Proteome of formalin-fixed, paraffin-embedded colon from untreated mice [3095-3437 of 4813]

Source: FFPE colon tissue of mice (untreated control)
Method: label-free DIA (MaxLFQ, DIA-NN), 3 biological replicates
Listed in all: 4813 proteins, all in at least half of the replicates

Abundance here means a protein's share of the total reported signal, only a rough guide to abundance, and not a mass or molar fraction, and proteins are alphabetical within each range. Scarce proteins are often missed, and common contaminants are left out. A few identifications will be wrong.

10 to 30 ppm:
Aamp [J3QN89]
Aarsd1 [Q3THG9]
Abcd1 [P48410]
Abcg2 [Q7TMS5]
Abhd10 [Q6PE15]
Acyp2 [P56375]
Adam17 [Q9Z0F8]
Aip [O08915]
Akt2 [Q60823]
Ampd1 [Q3V1D3]
Anapc1 [P53995]
Anxa13 [Q99JG3]
Apaf1 [O88879]
Apobec3 [Q99J72]
Araf [P04627]
Arhgap27 [A2AB59]
Armc8 [Q9DBR3]
Arpc5l [Q9D898]
Atp5mg [Q9CPQ8]
Atp6v1f [Q9D1K2]
Atxn2 [O70305]
Avl9 [Q80U56]
Bcas2 [Q9D287]
Bche [Q03311]
Bckdha [P50136]
Bcl2l1 [Q64373]
Birc6 [O88738]
Brd4 [Q9ESU6]
C4b [P01029]
Cadm4 [Q8R464]
Cand2 [Q6ZQ73]
Casp6 [O08738]
Cav2 [Q9WVC3]
Cbx5 [Q61686]
Ccdc25 [Q78PG9]
Ccdc51 [Q3URS9]
Ccdc91 [Q9D8L5]
Cd248 [Q91V98]
Cdc73 [Q8JZM7]
Cdipt [Q8VDP6]
Cdk11b [P24788]
Cdk12 [Q14AX6]
Cdk6 [Q64261]
Celf2 [Q9Z0H4]
Cert1 [Q9EQG9]
Ces2a [Q8QZR3]
Cggbp1 [Q8BHG9]
Chm [Q9QXG2]
Chp2 [Q9D869]
Ciapin1 [Q8WTY4]
Clasp2 [Q8BRT1]
Clic5 [Q8BXK9]
Clptm1 [Q8VBZ3]
Cnpy4 [Q8BQ47]
Col28a1 [Q2UY11]
Commd3 [Q63829]
Commd7 [Q8BG94]
Commd9 [Q8K2Q0]
Coq6 [Q8R1S0]
Cox15 [Q8BJ03]
Cracd [Q5PR69]
Cryzl1 [Q921W4]
Cryzl2 [Q3UNZ8]
Ctbs [Q8R242]
Ctdp1 [Q7TSG2]
Ctdsp1 [P58466]
Ctps2 [P70303]
Ctsh [P49935]
Cyp2d26 [Q8CIM7]
Cyp2f2 [P33267]
D630039A03Rik [Q8K0M7]
Dctn4 [Q8CBY8]
Ddrgk1 [Q80WW9]
Ddx39a [Q8VDW0]
Dhrs11 [Q3U0B3]
Dip2a [Q8BWT5]
Dnmt1 [P13864]
Dop1b [Q3UHQ6]
Dpp8 [Q80YA7]
Dpyd [Q8CHR6]
Dusp23 [Q6NT99]
Dym [Q8CHY3]
Eef1e1 [Q9D1M4]
Egfr [Q01279]
Emc10 [Q3TAS6]
Epb41l4b [Q9JMC8]
Epn1 [Q80VP1]
Eps15 [P42567]
Ern2 [Q9Z2E3]
Exosc6 [Q8BTW3]
Fabp6 [P51162]
Fah [P35505]
Fam107b [Q3TGF2]
Fhip1b [Q3U2I3]
Fhod1 [Q6P9Q4]
Fkbp1a [P26883]
Fkbp2 [P45878]
Flad1 [Q8R123]
Fnta [Q61239]
Fyttd1 [Q91Z49]
Gadd45gip1 [Q9CR59]
Galns [Q571E4]
Galnt1 [O08912]
Galnt10 [Q6P9S7]
Gatad2b [Q8VHR5]
Gatm [Q9D964]
Gbp2 [Q9Z0E6]
Gclc [P97494]
Gga1 [Q8R0H9]
Gigyf2 [Q6Y7W8]
Gipc1 [Q9Z0G0]
Gna14 [P30677]
Gnpda1 [O88958]
Gns [Q8BFR4]
Gphn [Q8BUV3]
Grk2 [Q99MK8]
Gtf3c2 [Q8BL74]
Gucy1a1 [Q9ERL9]
Gucy1b1 [O54865]
Hacd3 [Q8K2C9]
Hars2 [Q99KK9]
Hdhd2 [Q3UGR5]
Hectd3 [Q3U487]
Hgfac [Q9R098]
Hm13 [Q9D8V0]
Hmgcs1 [Q8JZK9]
Icam1 [P13597]
Ifi204 [P0DOV2]
Igfbp7 [Q61581]
Inmt [P40936]
Ints11 [Q9CWS4]
Itpkb [B2RXC2]
Itprid2 [Q922B9]
Kras [P32883]
Lactb [Q9EP89]
Lemd3 [Q9WU40]
Lims1 [Q99JW4]
Lnpep [Q8C129]
Lpcat2 [Q8BYI6]
Lrrc19 [Q8BZT5]
Lrrc20 [Q8CI70]
Lsp1 [P19973]
Lzic [Q8K3C3]
Man1a2 [P39098]
Map6 [Q7TSJ2]
Mark3 [Q03141]
Mcpt4 [P21812]
Mepce [Q8K3A9]
Mfap1a/Mfap1b [C0HKD8]
Mfge8 [P21956]
Mfn2 [Q80U63]
Mgat4c [Q9D306]
Mmgt1 [Q8K273]
Mms19 [Q9D071]
Mob3a [Q8BSU7]
Morf4l2 [Q9R0Q4]
Mov10 [P23249]
Mpc2 [Q9D023]
Mrc2 [Q64449]
Mrpl19 [Q9D338]
Mrpl2 [Q9D773]
Mrpl32 [Q9DCI9]
Mrpl44 [Q9CY73]
Mrpl46 [Q9EQI8]
Mrpl47 [Q8K2Y7]
Mrps23 [Q8VE22]
Mrps9 [Q9D7N3]
Msi2 [Q920Q6]
Mup2 [P11589]
Mvd [Q99JF5]
Mvk [Q9R008]
Myl4 [P09541]
Myo5c [E9Q1F5]
Naa10 [Q9QY36]
Naa35 [Q6PHQ8]
Ncam2 [O35136]
Nceh1 [Q8BLF1]
Ndrg3 [Q9QYF9]
Ndufaf2 [Q59J78]
Nedd4l [Q8CFI0]
Nelfb [Q8C4Y3]
Nes [Q6P5H2]
Nfkb2 [Q9WTK5]
Ngef [Q8CHT1]
Nhlrc3 [Q8CCH2]
Nisch [Q80TM9]
Nop16 [Q9CPT5]
Nudt5 [Q9JKX6]
Nudt9 [Q8BVU5]
Nup107 [Q8BH74]
Nup133 [Q8R0G9]
Nup214 [Q80U93]
Nup50 [Q9JIH2]
Nup54 [Q8BTS4]
Nup85 [Q8R480]
Nup88 [Q8CEC0]
Ogfr [Q99PG2]
Ogt [Q8CGY8]
Osbpl9 [A2A8Z1]
Otud7b [B2RUR8]
Oxsm [Q9D404]
P20040 H-2 class II histocompatibility antigen, E-Q beta chain
P2rx4 [Q9JJX6]
Pafah2 [Q8VDG7]
Pak4 [Q8BTW9]
Pam16 [Q9CQV1]
Parp12 [Q8BZ20]
Pcmt1 [P23506]
Pde4dip [Q80YT7]
Pde5a [Q8CG03]
Pdf [S4R2K0]
Pdp1 [Q3UV70]
Pecam1 [Q08481]
Phf2 [Q9WTU0]
Phldb1 [Q6PDH0]
Pigt [Q8BXQ2]
Pik3r1 [P26450]
Plcg2 [Q8CIH5]
Plcl2 [Q8K394]
Plod3 [Q9R0E1]
Pm20d1 [Q8C165]
Pofut2 [Q8VHI3]
Polr2d [Q9D7M8]
Polr2l [P62876]
Polr3b [P59470]
Ppip5k2 [Q6ZQB6]
Ppp1r10 [Q80W00]
Ppp1r9b [Q6R891]
Ppp2r5a [Q6PD03]
Ppp2r5d [Q91V89]
Ppp4c [P97470]
Prp4k [Q61136]
Prpf4 [Q9DAW6]
Prpf40a [Q9R1C7]
Prr33 [Q8C494]
Prxl2a [Q9CYH2]
Ptpn12 [P35831]
Ptpra [P18052]
Ptprc [P06800]
Ptprf [A2A8L5]
Ptprk [P35822]
Ptrh2 [Q8R2Y8]
Pygl [Q9ET01]
Q6PIU9 Uncharacterized protein FLJ45252 homolog
Q8C3W1 Uncharacterized protein C1orf198 homolog
Q9D937 Uncharacterized protein C11orf98 homolog
Rabgap1l [A6H6A9]
Rabl6 [Q5U3K5]
Rbm15 [Q0VBL3]
Rbpms2 [Q8VC52]
Rela [Q04207]
Rfc2 [Q9WUK4]
Rfc4 [Q99J62]
Rims1 [Q99NE5]
Ripk1 [Q60855]
Rnf40 [Q3U319]
Rnmt [Q9D0L8]
Rsrc2 [A2RTL5]
Rufy3 [Q9D394]
S100a1 [P56565]
S100a10 [P08207]
S100a16 [Q9D708]
Sars2 [Q9JJL8]
Satb2 [Q8VI24]
Scamp3 [O35609]
Sdf2 [Q9DCT5]
Sdhc [Q9CZB0]
Sec16a [E9QAT4]
Sec24a [Q3U2P1]
Sec63 [Q8VHE0]
Sema4b [Q62179]
Serpinb9 [O08797]
Sf3b5 [Q923D4]
Sgcb [P82349]
Sh3d19 [Q91X43]
Sigirr [Q9JLZ8]
Sin3a [Q60520]
Skic2 [Q6NZR5]
Skic3 [F8VPK0]
Slc25a35 [Q5SWT3]
Slc39a11 [Q8BWY7]
Smchd1 [Q6P5D8]
Smndc1 [Q8BGT7]
Sntb1 [Q99L88]
Snx15 [Q91WE1]
Snx4 [Q91YJ2]
Ssh3 [Q8K330]
St3gal4 [Q91Y74]
Stag2 [O35638]
Stau1 [Q9Z108]
Sult2b1 [O35400]
Supt6h [Q62383]
Syap1 [Q9D5V6]
Syk [P48025]
Sympk [Q80X82]
Tap1 [P21958]
Tbc1d1 [Q60949]
Tha1 [Q6XPS7]
Thbs1 [P35441]
Thbs3 [Q05895]
Thtpa [Q8JZL3]
Thyn1 [Q91YJ3]
Tia1 [P52912]
Tiprl [Q8BH58]
Tle3 [Q08122]
Tmed5 [Q9CXE7]
Tmem119 [Q8R138]
Tmem126a [Q9D8Y1]
Tmem177 [Q8BPE4]
Tmem41a [Q9D8U2]
Tns4 [Q8BZ33]
Top3b [Q9Z321]
Tprn [A2AI08]
Trappc13 [Q3TIR1]
Trappc2l [Q9JME7]
Trappc8 [E9PWG2]
Trim12c [D3Z3L3]
Trim29 [Q8R2Q0]
Trip12 [G5E870]
Trmt6 [Q8CE96]
Ttc1 [Q91Z38]
Uba5 [Q8VE47]
Ubap2 [Q91VX2]
Ube3c [Q80U95]
Use1 [Q9CQ56]
Vac14 [Q80WQ2]
Vav1 [P27870]
Vdr [P48281]
Vps13a [Q5H8C4]
Vps53 [Q8CCB4]
Vrk3 [Q8K3G5]
Vwf [Q8CIZ8]
Washc1 [Q8VDD8]
Wdr26 [Q8C6G8]
Wdr33 [Q8K4P0]
Wrnip1 [Q91XU0]
Xab2 [Q9DCD2]
Xrcc6 [P23475]
Yipf4 [Q8C407]
Zc2hc1a [Q8BJH1]
Zc3h4 [Q6ZPZ3]
Zfand2b [Q91X58]
Znrf2 [Q71FD5]